**Peptidylprolyl isomerase (LOC100794411) in Glycine max [A0A0R0KGG4]**

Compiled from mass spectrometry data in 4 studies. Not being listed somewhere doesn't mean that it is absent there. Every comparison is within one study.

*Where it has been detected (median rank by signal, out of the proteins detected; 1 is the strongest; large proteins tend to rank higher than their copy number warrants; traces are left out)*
radicle — #370 of 3100 (1 study)
root — #660 of 5500 (1 study)
seed — #880 of 3500 (1 study)
leaf — #3100 of 7200 (1 study)